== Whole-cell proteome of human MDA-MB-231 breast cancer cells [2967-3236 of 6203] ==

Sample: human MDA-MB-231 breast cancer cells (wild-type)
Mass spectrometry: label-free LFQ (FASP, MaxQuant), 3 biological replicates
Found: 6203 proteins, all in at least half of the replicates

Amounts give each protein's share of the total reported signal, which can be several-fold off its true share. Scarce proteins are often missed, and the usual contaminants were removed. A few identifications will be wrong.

2967. BDH1 [Q02338] — 21 ppm
2968. ATL2 [Q8NHH9] — 21 ppm
2969. SMARCA1 [P28370] — 21 ppm
2970. ASPSCR1 [Q9BZE9] — 21 ppm
2971. DHCR7 [Q9UBM7] — 21 ppm
2972. EMC8 [O43402] — 21 ppm
2973. AAR2 [Q9Y312] — 21 ppm
2974. BCAS2 [O75934] — 21 ppm
2975. RBFOX2 [O43251] — 21 ppm
2976. PRPF38B [Q5VTL8] — 21 ppm
2977. RPTOR [Q8N122] — 21 ppm
2978. TRIM26 [Q12899] — 21 ppm
2979. NLE1 [Q9NVX2] — 21 ppm
2980. NUBP1 [P53384] — 21 ppm
2981. RABL6 [Q3YEC7] — 21 ppm
2982. SPCS1 [Q9Y6A9] — 21 ppm
2983. SHARPIN [Q9H0F6] — 21 ppm
2984. EDIL3 [O43854] — 21 ppm
2985. ATP2C1 [P98194] — 21 ppm
2986. MRPL50 [Q8N5N7] — 21 ppm
2987. TRIM16 [O95361] — 21 ppm
2988. SARS2 [Q9NP81] — 21 ppm
2989. ACBD5 [Q5T8D3] — 21 ppm
2990. RBBP5 [Q15291] — 21 ppm
2991. ALG9 [Q9H6U8] — 21 ppm
2992. PDIA5 [Q14554] — 21 ppm
2993. COG4 [Q9H9E3] — 21 ppm
2994. TMEM70 [Q9BUB7] — 21 ppm
2995. RNF149 [Q8NC42] — 21 ppm
2996. BTN2A1 [Q7KYR7] — 21 ppm
2997. COPS8 [Q99627] — 21 ppm
2998. MARS2 [Q96GW9] — 21 ppm
2999. PPP2R5C [Q13362] — 21 ppm
3000. PARD6B [Q9BYG5] — 21 ppm
3001. ANO10 [Q9NW15] — 20 ppm
3002. GLMP [Q8WWB7] — 20 ppm
3003. TMEM192 [Q8IY95] — 20 ppm
3004. ATP5F1D [P30049] — 20 ppm
3005. PTPRK [Q15262] — 20 ppm
3006. ORC2 [Q13416] — 20 ppm
3007. FN1 [P02751] — 20 ppm
3008. TMEM214 [Q6NUQ4] — 20 ppm
3009. KANK2 [Q63ZY3] — 20 ppm
3010. OTULIN [Q96BN8] — 20 ppm
3011. GHDC [Q8N2G8] — 20 ppm
3012. HIGD2A [Q9BW72] — 20 ppm
3013. FYTTD1 [Q96QD9] — 20 ppm
3014. MRRF [Q96E11] — 20 ppm
3015. SUGP2 [Q8IX01] — 20 ppm
3016. ATP6AP2 [O75787] — 20 ppm
3017. EXOC8 [Q8IYI6] — 20 ppm
3018. SLX9 [Q9NSI2] — 20 ppm
3019. POLRMT [O00411] — 20 ppm
3020. RGPD3/RGPD4 [A6NKT7] — 20 ppm
3021. MAD1L1 [Q9Y6D9] — 20 ppm
3022. DARS2 [Q6PI48] — 20 ppm
3023. TFB2M [Q9H5Q4] — 20 ppm
3024. ATG9A [Q7Z3C6] — 20 ppm
3025. SLC43A3 [Q8NBI5] — 20 ppm
3026. VIRMA [Q69YN4] — 20 ppm
3027. ELOVL1 [Q9BW60] — 20 ppm
3028. VPS53 [Q5VIR6] — 20 ppm
3029. EXOSC7 [Q15024] — 20 ppm
3030. GPX4 [P36969] — 20 ppm
3031. GAMT [Q14353] — 20 ppm
3032. GSTT2B/GSTT2 [P0CG30] — 20 ppm
3033. WASHC5 [Q12768] — 20 ppm
3034. TBK1 [Q9UHD2] — 20 ppm
3035. MICOS10 [Q5TGZ0] — 20 ppm
3036. PDXP [Q96GD0] — 20 ppm
3037. EARS2 [Q5JPH6] — 20 ppm
3038. HECTD3 [Q5T447] — 20 ppm
3039. EED [O75530] — 20 ppm
3040. GLTP [Q9NZD2] — 20 ppm
3041. PSMG1 [O95456] — 20 ppm
3042. BMI1 [P35226] — 20 ppm
3043. CRYZL1 [O95825] — 20 ppm
3044. LMAN2L [Q9H0V9] — 20 ppm
3045. SLC38A2 [Q96QD8] — 20 ppm
3046. PRPS2 [P11908] — 20 ppm
3047. ROCK1 [Q13464] — 20 ppm
3048. BCAP29 [Q9UHQ4] — 20 ppm
3049. NUDT1 [P36639] — 20 ppm
3050. TBC1D23 [Q9NUY8] — 20 ppm
3051. UTP14A [Q9BVJ6] — 20 ppm
3052. MRPS17 [Q9Y2R5] — 20 ppm
3053. BLOC1S3 [Q6QNY0] — 20 ppm
3054. NOL10 [Q9BSC4] — 20 ppm
3055. NAGK [Q9UJ70] — 20 ppm
3056. RPP38 [P78345] — 20 ppm
3057. TBC1D5 [Q92609] — 20 ppm
3058. ACAD8 [Q9UKU7] — 20 ppm
3059. RASAL2 [Q9UJF2] — 20 ppm
3060. MMUT [P22033] — 20 ppm
3061. CLGN [O14967] — 20 ppm
3062. NIT1 [Q86X76] — 20 ppm
3063. PROCR [Q9UNN8] — 20 ppm
3064. BUB1B [O60566] — 20 ppm
3065. CMC1 [Q7Z7K0] — 20 ppm
3066. TBCC [Q15814] — 20 ppm
3067. BACE2 [Q9Y5Z0] — 20 ppm
3068. TTK [P33981] — 20 ppm
3069. KIAA2013 [Q8IYS2] — 20 ppm
3070. CDK5RAP3 [Q96JB5] — 19 ppm
3071. CNOT3 [O75175] — 19 ppm
3072. GALNT7 [Q86SF2] — 19 ppm
3073. SMG9 [Q9H0W8] — 19 ppm
3074. SEC61G [P60059] — 19 ppm
3075. AFG2B [Q9BVQ7] — 19 ppm
3076. ATAD3B [Q5T9A4] — 19 ppm
3077. NUP37 [Q8NFH4] — 19 ppm
3078. JMJD6 [Q6NYC1] — 19 ppm
3079. STX6 [O43752] — 19 ppm
3080. CHID1 [Q9BWS9] — 19 ppm
3081. PROSER2 [Q86WR7] — 19 ppm
3082. RAB1A [P62820] — 19 ppm
3083. SAP30BP [Q9UHR5] — 19 ppm
3084. BCKDK [O14874] — 19 ppm
3085. TBC1D13 [Q9NVG8] — 19 ppm
3086. FHOD1 [Q9Y613] — 19 ppm
3087. TSC22D1 [Q15714] — 19 ppm
3088. PAPSS1 [O43252] — 19 ppm
3089. PHF6 [Q8IWS0] — 19 ppm
3090. AURKA [O14965] — 19 ppm
3091. WDR33 [Q9C0J8] — 19 ppm
3092. NDUFB8 [O95169] — 19 ppm
3093. KTI12 [Q96EK9] — 19 ppm
3094. HTRA2 [O43464] — 19 ppm
3095. PRKCI [P41743] — 19 ppm
3096. DDX10 [Q13206] — 19 ppm
3097. SEPTIN8 [Q92599] — 19 ppm
3098. SPC25 [Q9HBM1] — 19 ppm
3099. ADAM9 [Q13443] — 19 ppm
3100. USP11 [P51784] — 19 ppm
3101. UFSP2 [Q9NUQ7] — 19 ppm
3102. MRPS24 [Q96EL2] — 19 ppm
3103. DHODH [Q02127] — 19 ppm
3104. CCDC22 [O60826] — 19 ppm
3105. CCDC43 [Q96MW1] — 19 ppm
3106. NUCKS1 [Q9H1E3] — 19 ppm
3107. DCTPP1 [Q9H773] — 19 ppm
3108. TIMP3 [P35625] — 19 ppm
3109. CAMK2G [Q13555] — 19 ppm
3110. TMEM245 [Q9H330] — 19 ppm
3111. CHCHD6 [Q9BRQ6] — 19 ppm
3112. KIF3B [O15066] — 19 ppm
3113. DHX36 [Q9H2U1] — 19 ppm
3114. TACSTD2 [P09758] — 19 ppm
3115. AIDA [Q96BJ3] — 19 ppm
3116. NSUN5 [Q96P11] — 19 ppm
3117. BPHL [Q86WA6] — 19 ppm
3118. SZRD1 [Q7Z422] — 19 ppm
3119. FLAD1 [Q8NFF5] — 19 ppm
3120. NUDT9 [Q9BW91] — 19 ppm
3121. GTPBP1 [O00178] — 19 ppm
3122. VPS25 [Q9BRG1] — 19 ppm
3123. CSK [P41240] — 19 ppm
3124. DDX51 [Q8N8A6] — 19 ppm
3125. CKAP2 [Q8WWK9] — 19 ppm
3126. STK39 [Q9UEW8] — 19 ppm
3127. ANTXR2 [P58335] — 19 ppm
3128. MTHFD2 [P13995] — 19 ppm
3129. TXNDC15 [Q96J42] — 19 ppm
3130. NELFCD [Q8IXH7] — 19 ppm
3131. ADIRF [Q15847] — 19 ppm
3132. DDX41 [Q9UJV9] — 19 ppm
3133. ALAD [P13716] — 19 ppm
3134. ANKRD17 [O75179] — 19 ppm
3135. VMA21 [Q3ZAQ7] — 19 ppm
3136. COX6B1 [P14854] — 19 ppm
3137. RING1 [Q06587] — 19 ppm
3138. COMMD5 [Q9GZQ3] — 19 ppm
3139. NDFIP1 [Q9BT67] — 19 ppm
3140. MPHOSPH10 [O00566] — 19 ppm
3141. QKI [Q96PU8] — 19 ppm
3142. NDUFA7 [O95182] — 19 ppm
3143. ATP5F1E/ATP5F1EP2 [P56381] — 19 ppm
3144. ELP6 [Q0PNE2] — 19 ppm
3145. SDC1 [P18827] — 18 ppm
3146. NUP210 [Q8TEM1] — 18 ppm
3147. HLA-DPA1 [P20036] — 18 ppm
3148. MSTO1 [Q9BUK6] — 18 ppm
3149. RUNX2 [Q13950] — 18 ppm
3150. IFIT2 [P09913] — 18 ppm
3151. DHCR24 [Q15392] — 18 ppm
3152. HEXIM1 [O94992] — 18 ppm
3153. PPIL3 [Q9H2H8] — 18 ppm
3154. PPP4C [P60510] — 18 ppm
3155. CSF2RA [P15509] — 18 ppm
3156. TOP2B [Q02880] — 18 ppm
3157. LAGE3 [Q14657] — 18 ppm
3158. THNSL1 [Q8IYQ7] — 18 ppm
3159. INTS7 [Q9NVH2] — 18 ppm
3160. FOSL1 [P15407] — 18 ppm
3161. SENP3 [Q9H4L4] — 18 ppm
3162. Uncharacterized protein (K7EKZ2) — 18 ppm
3163. CWC15 [Q9P013] — 18 ppm
3164. TMEM126A [Q9H061] — 18 ppm
3165. CBFB [Q13951] — 18 ppm
3166. BRK1 [Q8WUW1] — 18 ppm
3167. CHAMP1 [Q96JM3] — 18 ppm
3168. MYL9 [P24844] — 18 ppm
3169. NELFE [P18615] — 18 ppm
3170. NUP42 [O15504] — 18 ppm
3171. TRAF1 [Q13077] — 18 ppm
3172. MPP1 [Q00013] — 18 ppm
3173. INTS1 [Q8N201] — 18 ppm
3174. RABEP1 [Q15276] — 18 ppm
3175. CASP6 [P55212] — 18 ppm
3176. TMEM97 [Q5BJF2] — 18 ppm
3177. AGAP3 [Q96P47] — 18 ppm
3178. UTP25 [Q68CQ4] — 18 ppm
3179. GAA [P10253] — 18 ppm
3180. NOL3 [O60936] — 18 ppm
3181. HMGCL [P35914] — 18 ppm
3182. ERC1 [Q8IUD2] — 18 ppm
3183. OGFRL1 [Q5TC84] — 18 ppm
3184. STK3 [Q13188] — 18 ppm
3185. UBR7 [Q8N806] — 18 ppm
3186. THYN1 [Q9P016] — 18 ppm
3187. WDR45B [Q5MNZ6] — 18 ppm
3188. PTGR2 [Q8N8N7] — 18 ppm
3189. DHFR [P00374] — 18 ppm
3190. VPS37B [Q9H9H4] — 18 ppm
3191. PHYHD1 [Q5SRE7] — 18 ppm
3192. ORC4 [O43929] — 18 ppm
3193. WDR74 [Q6RFH5] — 18 ppm
3194. TTL [Q8NG68] — 18 ppm
3195. EXOSC1 [Q9Y3B2] — 18 ppm
3196. ACOT8 [O14734] — 18 ppm
3197. MFGE8 [Q08431] — 18 ppm
3198. GTPBP6 [O43824] — 18 ppm
3199. NDUFV2 [P19404] — 18 ppm
3200. COG1 [Q8WTW3] — 18 ppm
3201. LIMD1 [Q9UGP4] — 18 ppm
3202. RBM42 [Q9BTD8] — 18 ppm
3203. CIT [O14578] — 18 ppm
3204. THOC5 [Q13769] — 18 ppm
3205. MRPL10 [Q7Z7H8] — 18 ppm
3206. RBMS2 [Q15434] — 17 ppm
3207. ADAM15 [Q13444] — 17 ppm
3208. CFAP298 [P57076] — 17 ppm
3209. TAB1 [Q15750] — 17 ppm
3210. MEMO1 [Q9Y316] — 17 ppm
3211. GGA1 [Q9UJY5] — 17 ppm
3212. MRPS25 [P82663] — 17 ppm
3213. ZNHIT2 [Q9UHR6] — 17 ppm
3214. NOL9 [Q5SY16] — 17 ppm
3215. NOP9 [Q86U38] — 17 ppm
3216. MAPK3 [P27361] — 17 ppm
3217. TOM1 [O60784] — 17 ppm
3218. IFT88 [Q13099] — 17 ppm
3219. DUS3L [Q96G46] — 17 ppm
3220. C8orf33 [Q9H7E9] — 17 ppm
3221. GNL3L [Q9NVN8] — 17 ppm
3222. HSBP1 [O75506] — 17 ppm
3223. HOOK3 [Q86VS8] — 17 ppm
3224. MFAP1 [P55081] — 17 ppm
3225. BCS1L [Q9Y276] — 17 ppm
3226. TJAP1 [Q5JTD0] — 17 ppm
3227. MPC2 [O95563] — 17 ppm
3228. MAIP1 [Q8WWC4] — 17 ppm
3229. OTUB2 [Q96DC9] — 17 ppm
3230. CTR9 [Q6PD62] — 17 ppm
3231. GLRX5 [Q86SX6] — 17 ppm
3232. SPECC1L [Q69YQ0] — 17 ppm
3233. CCDC50 [Q8IVM0] — 17 ppm
3234. PNO1 [Q9NRX1] — 17 ppm
3235. PEX19/DCAF8 [P40855] — 17 ppm
3236. MCCC1 [Q96RQ3] — 17 ppm